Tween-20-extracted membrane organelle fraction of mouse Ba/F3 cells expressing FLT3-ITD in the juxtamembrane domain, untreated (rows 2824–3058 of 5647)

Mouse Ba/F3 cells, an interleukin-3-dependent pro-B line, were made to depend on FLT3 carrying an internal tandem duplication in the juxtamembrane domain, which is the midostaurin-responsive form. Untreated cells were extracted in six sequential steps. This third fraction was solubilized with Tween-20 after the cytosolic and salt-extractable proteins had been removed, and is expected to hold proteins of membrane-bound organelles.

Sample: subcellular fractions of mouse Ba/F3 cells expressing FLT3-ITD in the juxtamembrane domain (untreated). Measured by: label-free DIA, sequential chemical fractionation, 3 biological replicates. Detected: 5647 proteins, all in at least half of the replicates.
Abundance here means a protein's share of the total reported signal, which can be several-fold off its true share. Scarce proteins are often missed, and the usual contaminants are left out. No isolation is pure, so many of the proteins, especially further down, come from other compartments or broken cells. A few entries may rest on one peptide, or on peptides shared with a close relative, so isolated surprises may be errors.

| Gene | Protein name | Share (ppm) | Annotated in |
| --- | --- | --- | --- |
| Washc3 | WASH complex subunit 3 | 29 | early endosome |
| Usp10 | Ubiquitin carboxyl-terminal hydrolase 10 | 29 | cytoplasm and nucleus |
| Ctps2 | CTP synthase 2 | 29 |  |
| Actb | Actin, cytoplasmic 1 | 29 | cytoplasm and cytoskeleton |
| Gltp | Glycolipid transfer protein | 29 | cytoplasm |
| Map4 | Microtubule-associated protein 4 | 29 | cytoplasm and cytoskeleton |
| Pdxk | Pyridoxal kinase | 29 | cytoplasm and cytosol |
| Gpx4 | Phospholipid hydroperoxide glutathione peroxidase GPX4 | 29 | mitochondrion and cytoplasm |
| Dapp1 | Dual adapter for phosphotyrosine and 3-phosphotyrosine and 3-phosphoinositide | 29 | cytoplasm and membrane |
| Rabif | Guanine nucleotide exchange factor MSS4 | 29 |  |
| Nup54 | Nuclear pore complex protein Nup54 | 29 | nucleus and nuclear pore complex |
| Ptprj | Receptor-type tyrosine-protein phosphatase eta | 29 | cell membrane and cell projection |
| Gclc | Glutamate--cysteine ligase catalytic subunit | 29 |  |
| Stk4 | Serine/threonine-protein kinase 4 | 29 | cytoplasm and nucleus |
| Eif4ebp1 | Eukaryotic translation initiation factor 4E-binding protein 1 | 29 | cytoplasm and nucleus |
| Mbd3 | Methyl-CpG-binding domain protein 3 | 29 | nucleus and chromosome |
| Helb | DNA helicase B | 28 | nucleus and cytoplasm |
| Psmg4 | Proteasome assembly chaperone 4 | 28 |  |
| Sqstm1 | Sequestosome-1 | 28 | cytoplasmic vesicle and autophagosome |
| Svil | Supervillin | 28 | cell membrane and cytoplasm |
| S100a13 | Protein S100-A13 | 28 | cytoplasm and secreted |
| Gmpr2 | GMP reductase 2 | 28 |  |
| Elp2 | Elongator complex protein 2 | 28 | cytoplasm and nucleus |
| Clptm1l | Lipid scramblase CLPTM1L | 28 | endoplasmic reticulum |
| Polr1c | DNA-directed RNA polymerases I and III subunit RPAC1 | 28 | nucleus and cytoplasm |
| Prpf38a | Pre-mRNA-splicing factor 38A | 28 | nucleus |
| Parl | Presenilin-associated rhomboid-like protein, mitochondrial | 28 | mitochondrion and nucleus |
| Wapl | Wings apart-like protein homolog | 28 | nucleus and chromosome |
| Sbno1 | Protein strawberry notch homolog 1 | 28 | nucleus |
| Metap1 | Methionine aminopeptidase 1 | 28 | cytoplasm |
| Nacc1 | Nucleus accumbens-associated protein 1 | 28 | nucleus and cytoplasm |
| Ddx18 | ATP-dependent RNA helicase DDX18 | 28 | nucleus and nucleolus |
| Srp54 | Signal recognition particle subunit SRP54 | 28 | nucleus and cytoplasm |
| Tmem70 | Transmembrane protein 70, mitochondrial | 28 | mitochondrion |
| Prg2 | Bone marrow proteoglycan | 28 | secreted |
| Srrm1 | Serine/arginine repetitive matrix protein 1 | 28 | nucleus |
| Ppp1r8 | Nuclear inhibitor of protein phosphatase 1 | 28 | nucleus |
| Fyttd1 | UAP56-interacting factor | 28 | nucleus and nucleoplasm |
| Lrrfip1 | Leucine-rich repeat flightless-interacting protein 1 | 28 | nucleus and cytoplasm |
| Mrpl52 | Large ribosomal subunit protein mL52 | 28 | mitochondrion |
| Sco1 | Protein SCO1 homolog, mitochondrial | 28 | mitochondrion |
| Ptpn12 | Tyrosine-protein phosphatase non-receptor type 12 | 28 | cytoplasm and cell junction |
| Eri1 | 3'-5' exoribonuclease 1 | 28 | cytoplasm and nucleus |
| Paf1 | RNA polymerase II-associated factor 1 homolog | 28 | nucleus |
| Nat10 | RNA cytidine acetyltransferase | 28 | nucleus and nucleolus |
| Mpo | Myeloperoxidase | 28 | lysosome |
| Ktn1 | Kinectin | 28 | endoplasmic reticulum |
| Frk | Tyrosine-protein kinase FRK | 28 | cytoplasm and nucleus |
| Rbm15 | RNA-binding protein 15 | 28 | nucleus and nucleoplasm |
| Dcakd | Dephospho-CoA kinase domain-containing protein | 28 |  |
| Sec11c | Signal peptidase complex catalytic subunit SEC11C | 28 | endoplasmic reticulum |
| Egln1 | Egl nine homolog 1 | 28 | cytoplasm and nucleus |
| Safb2 | Scaffold attachment factor B2 | 28 | cytoplasm and nucleus |
| Snx14 | Sorting nexin-14 | 28 | lysosome and late endosome membrane |
| Agl |  | 28 |  |
| Scamp2 | Secretory carrier-associated membrane protein 2 | 28 | Golgi and recycling endosome membrane |
| Zc3h15 | Zinc finger CCCH domain-containing protein 15 | 28 | cytoplasm and nucleus |
| Elp3 | Elongator complex protein 3 | 28 | cytoplasm and nucleus |
| Uxs1 | UDP-glucuronic acid decarboxylase 1 | 28 | Golgi |
| Cebpz | CCAAT/enhancer-binding protein zeta | 28 | nucleus |
| Ube2a | Ubiquitin-conjugating enzyme E2 A | 28 | late endosome and lysosome |
| Arhgap31 | Rho GTPase-activating protein 31 | 28 | cell projection and lamellipodium |
| Mdn1 |  | 28 |  |
| Golga7 | Golgin subfamily A member 7 | 28 | Golgi |
| Jup | Junction plakoglobin | 28 | cell junction and adherens junction |
| Cd2bp2 | CD2 antigen cytoplasmic tail-binding protein 2 | 28 | cytoplasm and nucleus |
| Ncaph | Condensin complex subunit 2 | 28 | nucleus and cytoplasm |
| Usp19 | Ubiquitin carboxyl-terminal hydrolase 19 | 27 | endoplasmic reticulum |
| Iws1 | Protein IWS1 homolog | 27 | nucleus |
| Timm21 | Mitochondrial import inner membrane translocase subunit Tim21 | 27 | mitochondrion |
| Atp6v0a2 | V-type proton ATPase 116 kDa subunit a 2 | 27 | cell membrane and endosome membrane |
| Noa1 | Nitric oxide-associated protein 1 | 27 | mitochondrion |
| Nudt1 | Oxidized purine nucleoside triphosphate hydrolase | 27 | cytoplasm and nucleus |
| Hectd1 | E3 ubiquitin-protein ligase HECTD1 | 27 |  |
| Spryd7 | SPRY domain-containing protein 7 | 27 |  |
| Ndc1 | Nucleoporin NDC1 | 27 | nucleus and nuclear pore complex |
| Tal1 | T-cell acute lymphocytic leukemia protein 1 homolog | 27 | nucleus |
| Flot1 | Flotillin-1 | 27 | cell membrane and endosome |
| Slc30a1 | Proton-coupled zinc antiporter SLC30A1 | 27 | cell membrane and basolateral cell membrane |
| Cdk2 | Cyclin-dependent kinase 2 | 27 | cytoplasm and cytoskeleton |
| Ppig | Peptidyl-prolyl cis-trans isomerase G | 27 | nucleus |
| AW551984 | von Willebrand factor A domain-containing protein 5A | 27 |  |
| Nqo2 | Ribosyldihydronicotinamide dehydrogenase [quinone] | 27 | cytoplasm |
| Ahcyl2 | Putative adenosylhomocysteinase 3 | 27 | cytoplasm and microsome |
| Ripor1 | Rho family-interacting cell polarization regulator 1 | 27 | cytoplasm and Golgi |
| Qtrt1 | Queuine tRNA-ribosyltransferase catalytic subunit 1 | 27 | cytoplasm and mitochondrion |
| Golga2 | Golgin subfamily A member 2 | 27 | Golgi and endoplasmic reticulum |
| Psmb10 | Proteasome subunit beta type-10 | 27 | cytoplasm and nucleus |
| Nemf | Ribosome quality control complex subunit NEMF | 27 | cytoplasm and cytosol |
| Tmem126a | Transmembrane protein 126A | 27 | mitochondrion |
| Txnl4a | Thioredoxin-like protein 4A | 27 | nucleus |
| Dnajc5 | DnaJ homolog subfamily C member 5 | 27 | cytoplasm and cytosol |
| Zc3hc1 | Zinc finger C3HC-type protein 1 | 27 | nucleus |
| Smim12 | Small integral membrane protein 12 | 27 | membrane |
| Rock2 | Rho-associated protein kinase 2 | 27 | cytoplasm and cell membrane |
| 1700037H04Rik |  | 27 |  |
| Dnajc9 | DnaJ homolog subfamily C member 9 | 27 | nucleus and cytoplasm |
| Polr2g | DNA-directed RNA polymerase II subunit RPB7 | 27 | nucleus |
| Dnajc1 | DnaJ homolog subfamily C member 1 | 27 | endoplasmic reticulum and nucleus |
| Cdk5rap3 | CDK5 regulatory subunit-associated protein 3 | 27 | endoplasmic reticulum and cytoplasm |
| Prkacb | cAMP-dependent protein kinase catalytic subunit beta | 27 | cytoplasm and cell membrane |
| Sun2 | SUN domain-containing protein 2 | 27 | nucleus and endosome membrane |
| Rrs1 | Ribosome biogenesis regulatory protein homolog | 27 | nucleus and nucleolus |
| Etnk1 | Ethanolamine kinase 1 | 27 | cytoplasm |
| Tsg101 | Tumor susceptibility gene 101 protein | 27 | cytoplasm and early endosome membrane |
| Stxbp1 | Syntaxin-binding protein 1 | 27 | cytoplasm and cytosol |
| Ddx47 | Probable ATP-dependent RNA helicase DDX47 | 27 | nucleus and nucleolus |
| Ube2o | (E3-independent) E2 ubiquitin-conjugating enzyme UBE2O | 27 | cytoplasm and nucleus |
| Bmp2k | BMP-2-inducible protein kinase | 27 | nucleus |
| Dctn6 | Dynactin subunit 6 | 27 | cytoplasm and cytoskeleton |
| Irf3 | Interferon regulatory factor 3 | 27 | cytoplasm and nucleus |
| Dnajc6 | Auxilin | 26 | cytoplasmic vesicle and clathrin-coated vesicle |
| Abcb6 | ATP-binding cassette sub-family B member 6 | 26 | cell membrane and mitochondrion |
| Atp6v1d | V-type proton ATPase subunit D | 26 | membrane and cytoplasmic vesicle |
| Atp11b | Phospholipid-transporting ATPase IF | 26 | recycling endosome membrane and early endosome |
| Larp4b | La-related protein 4B | 26 | cytoplasm and cytosol |
| Acap1 | Arf-GAP with coiled-coil, ANK repeat and PH domain-containing protein 1 | 26 | recycling endosome membrane |
| Cela1 | Chymotrypsin-like elastase family member 1 | 26 | secreted |
| Tsr1 | Pre-rRNA-processing protein TSR1 homolog | 26 | nucleus and nucleolus |
| Smim11a |  | 26 |  |
| Psen1 | Presenilin-1 | 26 | endoplasmic reticulum and Golgi |
| Tp53bp1 | TP53-binding protein 1 | 26 | nucleus and chromosome |
| Xab2 | Pre-mRNA-splicing factor SYF1 | 26 | nucleus |
| Ralgapa1 | Ral GTPase-activating protein subunit alpha-1 | 26 | cytoplasm and nucleus |
| Galns | N-acetylgalactosamine-6-sulfatase | 26 | lysosome |
| Dnmt1 | DNA (cytosine-5)-methyltransferase 1 | 26 | nucleus and cytoplasm |
| Tom1 | Target of Myb1 membrane trafficking protein | 26 | cytoplasm and endosome membrane |
| Zw10 | Centromere/kinetochore protein zw10 homolog | 26 | cytoplasm and endoplasmic reticulum |
| Plxdc2 | Plexin domain-containing protein 2 | 26 | membrane |
| Cwf19l1 | CWF19-like protein 1 | 26 |  |
| Mgat1 | Alpha-1,3-mannosyl-glycoprotein 2-beta-N-acetylglucosaminyltransferase | 26 | Golgi and cytoplasm |
| Atg7 | Ubiquitin-like modifier-activating enzyme ATG7 | 26 | cytoplasm and preautophagosomal structure |
| Nme6 | Nucleoside diphosphate kinase 6 | 26 |  |
| Nrf1 | Nuclear respiratory factor 1 | 26 | nucleus |
| Ppan | Suppressor of SWI4 1 homolog | 26 | nucleus and nucleolus |
| Ndufaf4 | NADH dehydrogenase [ubiquinone] 1 alpha subcomplex assembly factor 4 | 26 | mitochondrion and membrane |
| Cog2 | Conserved oligomeric Golgi complex subunit 2 | 26 | Golgi |
| Mrrf | Ribosome-recycling factor, mitochondrial | 26 | mitochondrion |
| Cyfip1 | Cytoplasmic FMR1-interacting protein 1 | 26 | cytoplasm and perinuclear region |
| Pgm3 | Phosphoacetylglucosamine mutase | 26 |  |
| Polr1d | DNA-directed RNA polymerases I and III subunit RPAC2 | 26 | nucleus and nucleolus |
| Klc2 | Kinesin light chain 2 | 26 | cytoplasm and cytoskeleton |
| Arrb2 | Beta-arrestin-2 | 26 | cytoplasm and nucleus |
| Golgb1 |  | 26 |  |
| Hacd3 | Very-long-chain (3R)-3-hydroxyacyl-CoA dehydratase 3 | 26 | endoplasmic reticulum |
| Ppp5c | Serine/threonine-protein phosphatase 5 | 26 | nucleus and cytoplasm |
| Rprd1a | Regulation of nuclear pre-mRNA domain-containing protein 1A | 26 | nucleus |
| Ddi2 | Protein DDI1 homolog 2 | 26 | cytoplasm and cytosol |
| Tamm41 | Phosphatidate cytidylyltransferase, mitochondrial | 26 | mitochondrion |
| Ldlr | Low-density lipoprotein receptor | 26 | cell membrane and membrane |
| Ndufa1 | NADH dehydrogenase [ubiquinone] 1 alpha subcomplex subunit 1 | 26 | mitochondrion |
| Ap3d1 | AP-3 complex subunit delta-1 | 26 | cytoplasm and Golgi |
| Slc39a4 | Zinc transporter ZIP4 | 26 | cell membrane and recycling endosome membrane |
| Ap3m1 | AP-3 complex subunit mu-1 | 26 | Golgi and cytoplasmic vesicle membrane |
| Bnip3l | BCL2/adenovirus E1B 19 kDa protein-interacting protein 3-like | 26 | nucleus and endoplasmic reticulum |
| Tacc3 | Transforming acidic coiled-coil-containing protein 3 | 26 | cytoplasm and cytoskeleton |
| Polr2a | DNA-directed RNA polymerase II subunit RPB1 | 26 | nucleus and cytoplasm |
| Cnnm3 | Metal transporter CNNM3 | 26 | cell membrane |
| Sec61b | Protein transport protein Sec61 subunit beta | 26 | endoplasmic reticulum |
| Dhx38 |  | 26 |  |
| Def6 | Differentially expressed in FDCP 6 | 26 | cytoplasm and cell membrane |
| Snap47 | Synaptosomal-associated protein 47 | 26 | endomembrane system and cytoplasm |
| Apip | Methylthioribulose-1-phosphate dehydratase | 26 | cytoplasm |
| Fam98a | Protein FAM98A | 26 |  |
| Ddhd2 | Triacylglycerol hydrolase DDHD2 | 26 | cytoplasm and cytosol |
| Dcaf8 | DDB1- and CUL4-associated factor 8 | 26 | nucleus and cytoplasm |
| Nup37 | Nucleoporin Nup37 | 26 | chromosome and centromere |
| Dph6 | Diphthine--ammonia ligase | 26 |  |
| Map1s | Microtubule-associated protein 1S | 26 | nucleus and cytoplasm |
| Gosr1 | Golgi SNAP receptor complex member 1 | 26 | Golgi |
| Jagn1 | Protein jagunal homolog 1 | 26 | endoplasmic reticulum |
| Rad50 | DNA repair protein RAD50 | 26 | nucleus and chromosome |
| B4galt1 | Beta-1,4-galactosyltransferase 1 | 26 | Golgi and cell membrane |
| Srp19 | Signal recognition particle 19 kDa protein | 26 | cytoplasm and nucleus |
| Vipas39 | Spermatogenesis-defective protein 39 homolog | 26 | cytoplasm and cytoplasmic vesicle |
| Pex19 | Peroxisomal biogenesis factor 19 | 26 | cytoplasm and peroxisome |
| Gtf2b | Transcription initiation factor IIB | 25 | nucleus and chromosome |
| Ik | Protein Red | 25 | nucleus and nucleoplasm |
| Abhd14b | Putative protein-lysine deacylase ABHD14B | 25 | cytoplasm and nucleus |
| Kdelc2 |  | 25 |  |
| Gmds | GDP-mannose 4,6 dehydratase | 25 |  |
| Hexim1 | Protein HEXIM1 | 25 | nucleus and cytoplasm |
| Babam2 | BRISC and BRCA1-A complex member 2 | 25 | cytoplasm and nucleus |
| Tbc1d5 | TBC1 domain family member 5 | 25 | endosome membrane and cytoplasmic vesicle |
| Hemgn | Hemogen | 25 | nucleus |
| Zdhhc13 | Palmitoyltransferase ZDHHC13 | 25 | Golgi and cytoplasmic vesicle membrane |
| Rab3gap1 | Rab3 GTPase-activating protein catalytic subunit | 25 | cytoplasm and endoplasmic reticulum |
| Rad23a | UV excision repair protein RAD23 homolog A | 25 | nucleus |
| Hgsnat | Heparan-alpha-glucosaminide N-acetyltransferase | 25 | lysosome |
| Thumpd3 | tRNA (guanine(6)-N(2))-methyltransferase THUMP3 | 25 | cytoplasm |
| Irf2bp1 | Interferon regulatory factor 2-binding protein 1 | 25 | nucleus |
| Aqr | RNA helicase aquarius | 25 | nucleus and nucleoplasm |
| Cbl | E3 ubiquitin-protein ligase CBL | 25 | cytoplasm and cell membrane |
| Fxr1 | RNA-binding protein FXR1 | 25 | cytoplasm and cytoplasmic ribonucleoprotein granule |
| Mrps11 | Small ribosomal subunit protein uS11m | 25 | mitochondrion |
| Rrp12 | RRP12-like protein | 25 | nucleus and nucleolus |
| Lsm12 | Protein LSM12 | 25 | cytoplasm |
| Ddx27 | Probable ATP-dependent RNA helicase DDX27 | 25 | nucleus and nucleolus |
| Ppm1b | Protein phosphatase 1B | 25 | cytoplasm and cytosol |
| Neu1 | Sialidase-1 | 25 | lysosome and cell membrane |
| Smap2 | Stromal membrane-associated protein 2 | 25 | cytoplasm |
| Aldoc | Fructose-bisphosphate aldolase C | 25 |  |
| Vac14 | Protein VAC14 homolog | 25 | endosome membrane and microsome membrane |
| Ankrd13a | Ankyrin repeat domain-containing protein 13A | 25 | cell membrane and late endosome |
| Romo1 | Reactive oxygen species modulator 1 | 25 | mitochondrion |
| Dync1i2 | Cytoplasmic dynein 1 intermediate chain 2 | 25 | cytoplasm and cytoskeleton |
| Micu2 | Calcium uptake protein 2, mitochondrial | 25 | mitochondrion |
| Rpap3 | RNA polymerase II-associated protein 3 | 25 |  |
| Vcpip1 | Deubiquitinating protein VCPIP1 | 25 | nucleus and cytoplasm |
| Wasf2 | Actin-binding protein WASF2 | 25 | cytoplasm and cytoskeleton |
| Btf3l4 | Transcription factor BTF3 homolog 4 | 25 |  |
| Scyl1 | N-terminal kinase-like protein | 25 | cytoplasm and cytoskeleton |
| Ncoa4 | Nuclear receptor coactivator 4 | 25 | cytoplasmic vesicle and autophagosome |
| Atp2c1 | Calcium-transporting ATPase type 2C member 1 | 25 | Golgi |
| Arhgap6 | Rho GTPase-activating protein 6 | 25 | cytoplasm |
| Ppp2r5a | Serine/threonine-protein phosphatase 2A 56 kDa regulatory subunit alpha isoform | 25 | cytoplasm and nucleus |
| Acap2 | Arf-GAP with coiled-coil, ANK repeat and PH domain-containing protein 2 | 25 | endosome membrane and cell membrane |
| Gatc | Glutamyl-tRNA(Gln) amidotransferase subunit C, mitochondrial | 25 | mitochondrion |
| Adgre1 | Adhesion G protein-coupled receptor E1 | 25 | cell membrane |
| Efcc1 | EF-hand and coiled-coil domain-containing protein 1 | 25 |  |
| Wars2 | Tryptophan--tRNA ligase, mitochondrial | 25 | mitochondrion |
| Bola3 | BolA-like protein 3 | 25 | mitochondrion |
| Iba57 | Iron-sulfur cluster assembly factor IBA57, mitochondrial | 25 | mitochondrion |
| Ttc27 | Tetratricopeptide repeat protein 27 | 25 |  |
| Ctso | Cathepsin O | 25 | lysosome |
| Bcs1l | Mitochondrial chaperone BCS1 | 25 | mitochondrion |
| Rab27b | Ras-related protein Rab-27B | 25 | membrane and late endosome |
| Wdr55 | WD repeat-containing protein 55 | 25 | nucleus and nucleolus |
| Stx6 | Syntaxin-6 | 25 | Golgi and recycling endosome membrane |
| Gtpbp3 | 5-taurinomethyluridine-[tRNA] synthase subunit GTPB3, mitochondrial | 25 | mitochondrion |
| Slc35c1 | GDP-fucose transporter 1 | 25 | Golgi |
| Msto1 | Protein misato homolog 1 | 25 | mitochondrion and cytoplasm |
| Eed | Polycomb protein EED | 24 | nucleus and chromosome |
| Slc30a9 | Proton-coupled zinc antiporter SLC30A9, mitochondrial | 24 | mitochondrion and nucleus |
| Ppp6r1 | Serine/threonine-protein phosphatase 6 regulatory subunit 1 | 24 | cytoplasm |